== CELE_T28H10.3 (legumain), Caenorhabditis elegans ==

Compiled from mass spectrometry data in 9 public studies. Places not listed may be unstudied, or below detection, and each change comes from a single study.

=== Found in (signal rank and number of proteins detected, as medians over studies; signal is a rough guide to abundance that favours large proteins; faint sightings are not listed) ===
- young adult: no. 1100 of 4900 (1 study)
- dauer larva: no. 1200 of 3100 (1 study)
- whole body: no. 1600 of 4900 (2 studies, 1600 to 1700)
- whole organism: no. 2300 of 4100 (2 studies, 1800 to 2800)

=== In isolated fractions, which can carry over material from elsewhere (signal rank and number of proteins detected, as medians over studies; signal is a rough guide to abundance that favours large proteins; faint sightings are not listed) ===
- whole-animal lysate, soluble fraction: no. 1100 of 4000 (1 study)

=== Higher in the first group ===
- UV-B (60 mJ/cm2, 6 h) vs mock treatment — whole L1 larvae of Caenorhabditis elegans (wild type N2) — 2.5-fold (n=5)
- UV-B (60 mJ/cm2, 6 h) vs mock treatment — whole L1 larvae of Caenorhabditis elegans lin-52(n771) mutants — 2.5-fold (n=5)
- day 5 vs day 1 of adulthood, wild type — whole adult C. elegans worms — 2.8-fold (n=4)
- day 15 vs day 1 of adulthood, wild type — whole adult C. elegans worms — 4.2-fold (n=4)
- adult day 12 vs adult day 2, both control RNAi — whole adult Caenorhabditis elegans worms fed E. coli HT115 — 6.2-fold (n=5)
- cisplatin (300 ug/ml, 6 h) vs untreated — 1-day-old adult Caenorhabditis elegans wild-type worms — 2-fold (n=4)
- cisplatin (300 ug/ml, 6 h) vs untreated, in sek-1 mutants — 1-day-old adult Caenorhabditis elegans sek-1 mutant worms — 1.7-fold (n=4)

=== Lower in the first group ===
- L3 larvae (exiting dauer) vs dauer larvae — whole daf-2(e1370) mutant Caenorhabditis elegans larvae — 40-fold (n=3)